**Putative oxidoreductase Rv1856c (Rv1856c), Mycobacterium tuberculosis**

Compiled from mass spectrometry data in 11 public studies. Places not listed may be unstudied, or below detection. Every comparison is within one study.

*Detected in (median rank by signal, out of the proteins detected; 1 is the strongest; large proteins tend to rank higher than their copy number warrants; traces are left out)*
cultured cells [no. 330 of 2100 (10 studies, middle half 280 to 560)]

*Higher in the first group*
Mycobacterium tuberculosis H37Ra cells grown in 7H9 medium with OADC; corramycin (0.125x MIC, 5 d) vs DMSO: 1.8-fold (n=4)

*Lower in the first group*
culture filtrate of Mycobacterium tuberculosis clinical isolate S169 cultures; acid stress pH 4.5 vs pH 6.5: 3-fold (n=3)